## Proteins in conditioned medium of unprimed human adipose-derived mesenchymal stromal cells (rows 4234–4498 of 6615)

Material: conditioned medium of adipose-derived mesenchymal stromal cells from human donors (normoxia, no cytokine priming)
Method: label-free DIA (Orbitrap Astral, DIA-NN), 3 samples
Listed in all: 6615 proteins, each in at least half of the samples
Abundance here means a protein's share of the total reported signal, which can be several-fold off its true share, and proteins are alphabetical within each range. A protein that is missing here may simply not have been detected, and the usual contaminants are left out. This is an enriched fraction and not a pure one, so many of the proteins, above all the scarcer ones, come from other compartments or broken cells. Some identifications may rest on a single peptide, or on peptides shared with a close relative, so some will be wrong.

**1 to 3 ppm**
AAAS – Aladin; usual location: nucleus and nuclear pore complex
ACAD8 – Isobutyryl-CoA dehydrogenase, mitochondrial; usual location: mitochondrion
ACBD5 – Acyl-CoA-binding domain-containing protein 5; usual location: peroxisome
ACOX2 – Peroxisomal acyl-coenzyme A oxidase 2; usual location: peroxisome
ACSF3 – Malonate--CoA ligase ACSF3, mitochondrial; usual location: mitochondrion
ADAMTS8 – A disintegrin and metalloproteinase with thrombospondin motifs 8; usual location: secreted and extracellular space
ADGRA3 – Adhesion G protein-coupled receptor A3; usual location: membrane
ADNP – Activity-dependent neuroprotector homeobox protein; usual location: nucleus and chromosome
AFAP1 – Actin filament-associated protein 1; usual location: cytoplasm and cytoskeleton
AGO1 – Protein argonaute-1; usual location: cytoplasm and p-body
AKAP9 – A-kinase anchor protein 9; usual location: Golgi and cytoplasm
ALG11 – GDP-Man:Man(3)GlcNAc(2)-PP-Dol alpha-1,2-mannosyltransferase; usual location: endoplasmic reticulum
ANKRD10 – Ankyrin repeat domain-containing protein 10
AP5S1 – AP-5 complex subunit sigma-1; usual location: cytoplasm and cytosol
ARHGAP22 – Rho GTPase-activating protein 22; usual location: cytoplasm and nucleus
ARHGDIB – Rho GDP-dissociation inhibitor 2; usual location: cytoplasm and cytosol
ARHGEF10 – Rho guanine nucleotide exchange factor 10
ARRDC1 – Arrestin domain-containing protein 1; usual location: cell membrane
ASCC1 – Activating signal cointegrator 1 complex subunit 1; usual location: nucleus
ATM – Serine-protein kinase ATM; usual location: nucleus and cytoplasmic vesicle
ATP13A3 – Polyamine-transporting ATPase 13A3; usual location: recycling endosome membrane and early endosome membrane
ATP2B3 – Plasma membrane calcium-transporting ATPase 3; usual location: cell membrane and presynaptic cell membrane
ATRAID – All-trans retinoic acid-induced differentiation factor; usual location: nucleus and cell membrane
AUP1 – Lipid droplet-regulating VLDL assembly factor AUP1; usual location: endoplasmic reticulum and lipid droplet
B3GALT6 – Beta-1,3-galactosyltransferase 6; usual location: Golgi
B4GALT7 – Beta-1,4-galactosyltransferase 7; usual location: Golgi
BAG1 – BAG family molecular chaperone regulator 1; usual location: nucleus and cytoplasm
BLOC1S4 – Biogenesis of lysosome-related organelles complex 1 subunit 4; usual location: cytoplasm
BOP1 – Ribosome biogenesis protein BOP1; usual location: nucleus and nucleolus
C8orf82 – UPF0598 protein C8orf82
CACTIN – Splicing factor Cactin; usual location: nucleus and cytoplasm
CASP6 – Caspase-6; usual location: cytoplasm and nucleus
CASP7 – Caspase-7; usual location: cytoplasm and cytosol
CBS – Cystathionine beta-synthase; usual location: cytoplasm and nucleus
CCDC126 – Coiled-coil domain-containing protein 126; usual location: secreted
CCDC92 – Coiled-coil domain-containing protein 92; usual location: cytoplasm and cytoskeleton
CCDC97 – Coiled-coil domain-containing protein 97; usual location: nucleus
CD2BP2 – CD2 antigen cytoplasmic tail-binding protein 2; usual location: cytoplasm and nucleus
CD320 – CD320 antigen; usual location: cell membrane
CD36 – Platelet glycoprotein 4; usual location: cell membrane and membrane raft
CDKN2A – Cyclin-dependent kinase inhibitor 2A; usual location: cytoplasm and nucleus
CEP89 – Centrosomal protein of 89 kDa; usual location: cytoplasm and cytosol
CGGBP1 – CGG triplet repeat-binding protein 1; usual location: nucleus
CHI3L2 – Chitinase-3-like protein 2; usual location: secreted
CISD2 – CDGSH iron-sulfur domain-containing protein 2; usual location: endoplasmic reticulum and mitochondrion
CLP1 – Polyribonucleotide 5'-hydroxyl-kinase Clp1; usual location: nucleus
CLPTM1L – Lipid scramblase CLPTM1L; usual location: endoplasmic reticulum
CMTR1 – Cap-specific mRNA (nucleoside-2'-O-)-methyltransferase 1; usual location: nucleus
CNPY4 – Protein canopy homolog 4; usual location: secreted
COG3 – Conserved oligomeric Golgi complex subunit 3; usual location: Golgi
COL8A2 – Collagen alpha-2(VIII) chain; usual location: secreted and extracellular space
CORO1A – Coronin-1A; usual location: cytoplasm and cytoskeleton
CPA1 – Carboxypeptidase A1; usual location: secreted
CPT2 – Carnitine O-palmitoyltransferase 2, mitochondrial; usual location: mitochondrion
CREB1 – Cyclic AMP-responsive element-binding protein 1; usual location: nucleus
CRTAC1 – Cartilage acidic protein 1; usual location: secreted and extracellular space
CSNK1G2 – Casein kinase I isoform gamma-2; usual location: cytoplasm and cell cortex
CUX1 – Protein CASP; usual location: Golgi
CYP20A1 – Cytochrome P450 20A1; usual location: membrane
DAXX – Death domain-associated protein 6; usual location: cytoplasm and nucleus
DCAF7 – DDB1- and CUL4-associated factor 7; usual location: cytoplasm and nucleus
DDX50 – ATP-dependent RNA helicase DDX50; usual location: nucleus and nucleolus
DIS3L2 – DIS3-like exonuclease 2; usual location: cytoplasm and p-body
DOHH – Deoxyhypusine hydroxylase
EDEM3 – ER degradation-enhancing alpha-mannosidase-like protein 3; usual location: endoplasmic reticulum
EIF1AD – Probable RNA-binding protein EIF1AD; usual location: nucleus
EIF2AK4 – eIF-2-alpha kinase GCN2; usual location: cytoplasm
EMC4 – ER membrane protein complex subunit 4; usual location: endoplasmic reticulum
EMC8 – ER membrane protein complex subunit 8; usual location: endoplasmic reticulum
ERGIC3 – Endoplasmic reticulum-Golgi intermediate compartment protein 3; usual location: endoplasmic reticulum and Golgi
FABP4 – Fatty acid-binding protein, adipocyte; usual location: cytoplasm and nucleus
FADS2 – Acyl-CoA 6-desaturase; usual location: endoplasmic reticulum
FBXL18 – F-box/LRR-repeat protein 18
FBXO22 – F-box only protein 22; usual location: cytoplasm and nucleus
FCHSD1 – F-BAR and double SH3 domains protein 1; usual location: cytoplasm and perikaryon
FERMT3 – Fermitin family homolog 3; usual location: cell projection and podosome
FILIP1L – Filamin A-interacting protein 1-like; usual location: cytoplasm and membrane
FIP1L1 – Pre-mRNA 3'-end-processing factor FIP1; usual location: nucleus
FITM2 – Acyl-coenzyme A diphosphatase FITM2; usual location: endoplasmic reticulum
FUNDC2 – FUN14 domain-containing protein 2; usual location: mitochondrion and nucleus
GABPA – GA-binding protein alpha chain; usual location: nucleus
GADD45GIP1 – Large ribosomal subunit protein mL64; usual location: mitochondrion and nucleus
GALK2 – N-acetylgalactosamine kinase
GK – Glycerol kinase; usual location: mitochondrion and nucleus
GNAI1 – Guanine nucleotide-binding protein G(i) subunit alpha-1; usual location: nucleus and cytoplasm
GNB1L – Guanine nucleotide-binding protein subunit beta-like protein 1; usual location: cytoplasm and nucleus
GON7 – EKC/KEOPS complex subunit GON7; usual location: nucleus
GPAA1 – GPI-anchor transamidase component GPAA1; usual location: endoplasmic reticulum
GTF2F1 – General transcription factor IIF subunit 1; usual location: nucleus
HARS2 – Histidine--tRNA ligase, mitochondrial; usual location: mitochondrion
HDHD5 – Haloacid dehalogenase-like hydrolase domain-containing 5
HEATR1 – HEAT repeat-containing protein 1; usual location: nucleus and nucleolus
HYI – Putative hydroxypyruvate isomerase
IFT140 – Intraflagellar transport protein 140 homolog; usual location: cytoplasm and cytoskeleton
IFT20 – Intraflagellar transport protein 20 homolog; usual location: Golgi and cytoplasm
IGBP1 – Immunoglobulin-binding protein 1; usual location: cytoplasm
IK – Protein Red; usual location: nucleus and nucleoplasm
IL1R1 – Interleukin-1 receptor type 1; usual location: membrane and cell membrane
INPP5F – Phosphatidylinositide phosphatase SAC2; usual location: membrane and clathrin-coated pit
ITGA6 – Integrin alpha-6; usual location: cell membrane
KDSR – 3-ketodihydrosphingosine reductase; usual location: endoplasmic reticulum
KEAP1 – Kelch-like ECH-associated protein 1; usual location: cytoplasm and nucleus
KIAA1217 – Sickle tail protein homolog; usual location: cytoplasm and cytoskeleton
KIF3A – Kinesin-like protein KIF3A; usual location: cytoplasm and cytoskeleton
KLHL3 – Kelch-like protein 3; usual location: cytoplasm and cytosol
KYNU – Kynureninase; usual location: cytoplasm and cytosol
LANCL2 – LanC-like protein 2; usual location: nucleus and cytoplasm
LARP6 – La-related protein 6; usual location: cytoplasm and nucleus
LDAH – Lipid droplet-associated hydrolase; usual location: lipid droplet and endoplasmic reticulum
MACROD1 – ADP-ribose glycohydrolase MACROD1; usual location: nucleus
MAGI1 – Membrane-associated guanylate kinase, WW and PDZ domain-containing protein 1; usual location: cell junction and tight junction
MBD3 – Methyl-CpG-binding domain protein 3; usual location: nucleus and chromosome
MDP1 – Magnesium-dependent phosphatase 1
MFN1 – Mitofusin-1; usual location: mitochondrion and cytoplasm
MFSD10 – Major facilitator superfamily domain-containing protein 10; usual location: nucleus and cell membrane
MITD1 – MIT domain-containing protein 1; usual location: late endosome membrane and midbody
MOCOS – Molybdenum cofactor sulfurase
MPP1 – 55 kDa erythrocyte membrane protein; usual location: cell membrane and cell projection
MRPL23 – Large ribosomal subunit protein uL23m; usual location: mitochondrion
MRPL43 – Large ribosomal subunit protein mL43; usual location: mitochondrion
MRPL45 – Large ribosomal subunit protein mL45; usual location: mitochondrion
MRPL47 – Large ribosomal subunit protein uL29m; usual location: mitochondrion
MRPS9 – Small ribosomal subunit protein uS9m; usual location: mitochondrion
MT-ND1 – NADH-ubiquinone oxidoreductase chain 1; usual location: mitochondrion
MTMR6 – Phosphatidylinositol-3,5-bisphosphate 3-phosphatase MTMR6; usual location: cytoplasm and endoplasmic reticulum
MVB12A – Multivesicular body subunit 12A; usual location: cytoplasm and nucleus
MYCBP2 – E3 ubiquitin-protein ligase MYCBP2; usual location: nucleus and cell projection
MZT1 – Mitotic-spindle organizing protein 1; usual location: cytoplasm and cytoskeleton
NAGPA – N-acetylglucosamine-1-phosphodiester alpha-N-acetylglucosaminidase; usual location: Golgi
NAXD – ATP-dependent (S)-NAD(P)H-hydrate dehydratase; usual location: mitochondrion
NCCRP1 – F-box only protein 50; usual location: cytoplasm
NDE1 – Nuclear distribution protein nudE homolog 1; usual location: cytoplasm and cytoskeleton
NDUFA11 – NADH dehydrogenase [ubiquinone] 1 alpha subcomplex subunit 11; usual location: mitochondrion
NDUFAF2 – NADH dehydrogenase [ubiquinone] 1 alpha subcomplex assembly factor 2; usual location: mitochondrion
NDUFS4 – NADH dehydrogenase [ubiquinone] iron-sulfur protein 4, mitochondrial; usual location: mitochondrion
NECAP1 – Adaptin ear-binding coat-associated protein 1; usual location: cytoplasmic vesicle and clathrin-coated vesicle membrane
NELFB – Negative elongation factor B; usual location: nucleus
NIFK – MKI67 FHA domain-interacting nucleolar phosphoprotein; usual location: nucleus and nucleolus
NIP7 – 60S ribosome subunit biogenesis protein NIP7 homolog; usual location: nucleus and nucleolus
NKRF – NF-kappa-B-repressing factor; usual location: nucleus and nucleolus
NLGN2 – Neuroligin-2; usual location: cell membrane and postsynaptic cell membrane
NME4 – Nucleoside diphosphate kinase, mitochondrial; usual location: mitochondrion
NMNAT1 – Nicotinamide/nicotinic acid mononucleotide adenylyltransferase 1; usual location: nucleus
NMT2 – Glycylpeptide N-tetradecanoyltransferase 2; usual location: cytoplasm and membrane
NOB1 – RNA-binding protein NOB1; usual location: nucleus
NOP14 – Nucleolar protein 14; usual location: nucleus and nucleolus
NPHP3 – Nephrocystin-3; usual location: cell projection and cilium
NTMT1 – N-terminal Xaa-Pro-Lys N-methyltransferase 1; usual location: nucleus
NUDT19 – Acyl-coenzyme A diphosphatase NUDT19; usual location: peroxisome
OCRL – Inositol polyphosphate 5-phosphatase OCRL; usual location: cytoplasmic vesicle and phagosome membrane
OGFOD1 – Prolyl 3-hydroxylase OGFOD1; usual location: cytoplasm and nucleus
OPA3 – Optic atrophy 3 protein; usual location: mitochondrion
OSBPL5 – Oxysterol-binding protein-related protein 5; usual location: endoplasmic reticulum
PAIP2 – Polyadenylate-binding protein-interacting protein 2; usual location: cytoplasm
PAK1IP1 – p21-activated protein kinase-interacting protein 1; usual location: nucleus and nucleolus
PBK – Lymphokine-activated killer T-cell-originated protein kinase
PCDHGB7 – Protocadherin gamma-B7; usual location: cell membrane
PCYOX1L – Prenylcysteine oxidase 1-like; usual location: secreted
PHF23 – PHD finger protein 23; usual location: nucleus and cytoplasm
PHLDB2 – Pleckstrin homology-like domain family B member 2; usual location: cytoplasm and cell cortex
PHYH – Phytanoyl-CoA dioxygenase, peroxisomal; usual location: peroxisome
PHYKPL – 5-phosphohydroxy-L-lysine phospho-lyase; usual location: mitochondrion
PIEZO1 – Piezo-type mechanosensitive ion channel component 1; usual location: endoplasmic reticulum and cell membrane
PIK3CA – Phosphatidylinositol 4,5-bisphosphate 3-kinase catalytic subunit alpha isoform
PLA2G7 – Platelet-activating factor acetylhydrolase; usual location: secreted and extracellular space
PLPP1 – Phospholipid phosphatase 1; usual location: cell membrane and apical cell membrane
PODXL – Podocalyxin; usual location: apical cell membrane and cell projection
POLB – DNA polymerase beta; usual location: nucleus and cytoplasm
POLR3A – DNA-directed RNA polymerase III subunit RPC1; usual location: nucleus and cytoplasm
POLR3D – DNA-directed RNA polymerase III subunit RPC4; usual location: nucleus
PPP2R5E – Serine/threonine-protein phosphatase 2A 56 kDa regulatory subunit epsilon isoform; usual location: cytoplasm
PPWD1 – Peptidylprolyl isomerase domain and WD repeat-containing protein 1; usual location: nucleus
PRKAR2B – cAMP-dependent protein kinase type II-beta regulatory subunit; usual location: cytoplasm and cell membrane
PRKCD – Protein kinase C delta type; usual location: cytoplasm and perinuclear region
PRMT7 – Protein arginine N-methyltransferase 7; usual location: cytoplasm and cytosol
PRPF38B – Pre-mRNA-splicing factor 38B; usual location: nucleus
PTPN9 – Tyrosine-protein phosphatase non-receptor type 9; usual location: cytoplasm
PTTG1IP – Pituitary tumor-transforming gene 1 protein-interacting protein; usual location: membrane and cytoplasm
QPCTL – Glutaminyl-peptide cyclotransferase-like protein; usual location: Golgi
RAB11FIP5 – Rab11 family-interacting protein 5; usual location: cytoplasm and recycling endosome membrane
RAB12 – Ras-related protein Rab-12; usual location: recycling endosome membrane and lysosome
RBM42 – RNA-binding protein 42; usual location: nucleus and cytoplasm
RBM6 – RNA-binding protein 6; usual location: nucleus
RFC4 – Replication factor C subunit 4; usual location: nucleus
RIGI – Antiviral innate immune response receptor RIG-I; usual location: cytoplasm and cell projection
RIOK1 – Serine/threonine-protein kinase RIO1; usual location: cytoplasm and cytosol
RIPK2 – Receptor-interacting serine/threonine-protein kinase 2; usual location: cytoplasm and cell membrane
RNF214 – RING finger protein 214
RPIA – Ribose-5-phosphate isomerase
RPP40 – Ribonuclease P protein subunit p40; usual location: nucleus and nucleolus
S100A3 – Protein S100-A3; usual location: cytoplasm
SCO1 – Protein SCO1 homolog, mitochondrial; usual location: mitochondrion
SELENOT – Thioredoxin reductase-like selenoprotein T; usual location: endoplasmic reticulum
SERPINA5 – Plasma serine protease inhibitor; usual location: secreted and extracellular space
SH3PXD2A – SH3 and PX domain-containing protein 2A; usual location: cytoplasm and cell projection
SHMT1 – Serine hydroxymethyltransferase, cytosolic; usual location: cytoplasm
SHOC2 – Leucine-rich repeat protein SHOC-2; usual location: cytoplasm and nucleus
SLC25A32 – Solute carrier family 25 member 32; usual location: mitochondrion
SLC30A7 – Zinc transporter 7; usual location: Golgi and cytoplasmic vesicle
SLC31A1 – High affinity copper uptake protein 1; usual location: cell membrane and early endosome membrane
SLC35F6 – Solute carrier family 35 member F6; usual location: mitochondrion and lysosome
SLC4A1AP – Kanadaptin; usual location: nucleus and cytoplasm
SLC4A4 – Electrogenic sodium bicarbonate cotransporter 1; usual location: basolateral cell membrane and cell membrane
SMAP – Small acidic protein
SMN1 – Survival motor neuron protein; usual location: nucleus and gem
SMNDC1 – Survival of motor neuron-related-splicing factor 30; usual location: nucleus and cajal body
SPAG7 – Sperm-associated antigen 7; usual location: nucleus
SPAST – Spastin; usual location: membrane and endoplasmic reticulum
STIM1 – Stromal interaction molecule 1; usual location: cell membrane and endoplasmic reticulum
STING1 – Stimulator of interferon genes protein; usual location: endoplasmic reticulum and cytoplasm
STX6 – Syntaxin-6; usual location: Golgi and recycling endosome membrane
SUMF1 – Formylglycine-generating enzyme; usual location: endoplasmic reticulum
SYNE3 – Nesprin-3; usual location: nucleus and rough endoplasmic reticulum
TAOK1 – Serine/threonine-protein kinase TAO1; usual location: cytoplasm
TATDN3 – Deoxyribonuclease TATDN3; usual location: nucleus
TBC1D5 – TBC1 domain family member 5; usual location: endosome membrane and cytoplasmic vesicle
TCF25 – Ribosome quality control complex subunit TCF25; usual location: nucleus and cytoplasm
TENM4 – Teneurin-4; usual location: cell membrane and cell projection
TFB2M – Dimethyladenosine transferase 2, mitochondrial; usual location: mitochondrion
TFIP11 – Tuftelin-interacting protein 11; usual location: cytoplasm and nucleus
THSD4 – Thrombospondin type-1 domain-containing protein 4; usual location: secreted and extracellular space
THUMPD3 – tRNA (guanine(6)-N(2))-methyltransferase THUMP3; usual location: cytoplasm
TIMM10 – Mitochondrial import inner membrane translocase subunit Tim10; usual location: mitochondrion
TK2 – Thymidine kinase 2, mitochondrial; usual location: mitochondrion
TMA16 – Translation machinery-associated protein 16; usual location: nucleus
TMBIM6 – Bax inhibitor 1; usual location: endoplasmic reticulum
TMEM230 – Transmembrane protein 230; usual location: membrane and Golgi
TMSB15A/TMSB15B/TMSB15C – Thymosin beta-15A; usual location: cytoplasm and cytoskeleton
TOM1L2 – TOM1-like protein 2
TOMM5 – Mitochondrial import receptor subunit TOM5 homolog; usual location: mitochondrion
TRAPPC2L – Trafficking protein particle complex subunit 2-like protein; usual location: cytoplasm and perinuclear region
TRAPPC5 – Trafficking protein particle complex subunit 5; usual location: Golgi and endoplasmic reticulum
TRIL – TLR4 interactor with leucine rich repeats; usual location: membrane
TRIM22 – E3 ubiquitin-protein ligase TRIM22; usual location: cytoplasm and nucleus
TRIM26 – Tripartite motif-containing protein 26; usual location: cytoplasm and nucleus
TRIP11 – Thyroid receptor-interacting protein 11; usual location: Golgi and cytoplasm
TRMT10C – tRNA methyltransferase 10 homolog C; usual location: mitochondrion
TRMT6 – tRNA (adenine(58)-N(1))-methyltransferase non-catalytic subunit TRM6; usual location: nucleus
TRMT61A – tRNA (adenine(58)-N(1))-methyltransferase catalytic subunit TRMT61A; usual location: nucleus
TRPM4 – Transient receptor potential cation channel subfamily M member 4; usual location: cell membrane and endoplasmic reticulum
TSC2 – Tuberin; usual location: lysosome and cytoplasm
TTC1 – Tetratricopeptide repeat protein 1
TTC27 – Tetratricopeptide repeat protein 27
TUSC3 – Dolichyl-diphosphooligosaccharide--protein glycosyltransferase subunit TUSC3; usual location: endoplasmic reticulum
TXNRD2 – Thioredoxin reductase 2, mitochondrial; usual location: mitochondrion
UBA7 – Ubiquitin-like modifier-activating enzyme 7; usual location: cytoplasm and nucleus
UBE2J1 – Ubiquitin-conjugating enzyme E2 J1; usual location: endoplasmic reticulum
UBE2Q1 – Ubiquitin-conjugating enzyme E2 Q1; usual location: nucleus and cell projection
UBL7 – Ubiquitin-like protein 7
UEVLD – Ubiquitin-conjugating enzyme E2 variant 3
UHRF2 – E3 ubiquitin-protein ligase UHRF2; usual location: nucleus and chromosome
UNC119B – Protein unc-119 homolog B; usual location: cell projection and cilium
URI1 – Unconventional prefoldin RPB5 interactor 1; usual location: nucleus and cytoplasm
USE1 – Vesicle transport protein USE1; usual location: endoplasmic reticulum
UTP20 – Small subunit processome component 20 homolog; usual location: nucleus and nucleolus
UVRAG – UV radiation resistance-associated gene protein; usual location: late endosome and lysosome
VMP1 – Vacuole membrane protein 1; usual location: endoplasmic reticulum and cell membrane
VTI1B – Vesicle transport through interaction with t-SNAREs homolog 1B; usual location: early endosome membrane and late endosome membrane
WDR6 – tRNA (34-2'-O)-methyltransferase regulator WDR6; usual location: cytoplasm
WFS1 – Wolframin; usual location: endoplasmic reticulum and cytoplasmic vesicle
WIPI2 – WD repeat domain phosphoinositide-interacting protein 2; usual location: preautophagosomal structure membrane
XPO6 – Exportin-6; usual location: nucleus and cytoplasm
YBX3 – Y-box-binding protein 3; usual location: cytoplasm and nucleus
YME1L1 – ATP-dependent zinc metalloprotease YME1L1; usual location: mitochondrion
ZNF326 – DBIRD complex subunit ZNF326; usual location: nucleus